== EPCAM (Epithelial cell adhesion molecule) in Chlorocebus sabaeus [A0A0D9RM83] ==

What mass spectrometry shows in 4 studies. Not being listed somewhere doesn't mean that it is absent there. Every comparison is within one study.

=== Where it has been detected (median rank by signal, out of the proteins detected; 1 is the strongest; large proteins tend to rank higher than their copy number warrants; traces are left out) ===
Vero E6 cells  rank 1100 of 5100 (2 studies, 920 to 1300)
Vero E6 cells (Chlorocebus sabaeus with Severe acute respiratory syndrome coronavirus 2)  rank 1400 of 4400 (3 studies, 1300 to 1700)
COS-7 cells  rank 3200 of 7900 (1 study)